## CID3 Polyadenylate-binding protein-interacting protein 3 in Arabidopsis thaliana

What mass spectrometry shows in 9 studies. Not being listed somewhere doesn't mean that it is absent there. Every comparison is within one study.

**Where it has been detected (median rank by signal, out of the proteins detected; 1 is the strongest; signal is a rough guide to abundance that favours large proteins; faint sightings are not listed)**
mature pollen: #1900 of 3700 (1 study)
seedling: #2600 of 6100 (4 studies, 1400 to 3700)
whole plant: #4500 of 8500 (2 studies)
seed: #4700 of 7800 (1 study)

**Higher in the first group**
nitrogen starvation vs control with nitrogen, in Arabidopsis thaliana Col-0 plants: 1.8× (n=4)
nitrogen starvation vs control with nitrogen, in atg5 knockout, in Arabidopsis thaliana plants: 1.9× (n=4)

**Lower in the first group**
72 h white light vs 0 h (etiolated), in whole seedlings of Arabidopsis thaliana Col-0 grown 3 days in the dark: 1.8× (n=3)
96 h white light vs 0 h (etiolated), in whole seedlings of Arabidopsis thaliana Col-0 grown 3 days in the dark: 1.8× (n=3)

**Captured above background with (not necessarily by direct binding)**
BIN2-YFP-TurboID vs YFP-YFP-TurboID proximity labeling, in transgenic Arabidopsis thaliana seedlings expressing TurboID fusions, grown 16 days on 14N or 15N medium: 13× (n=2)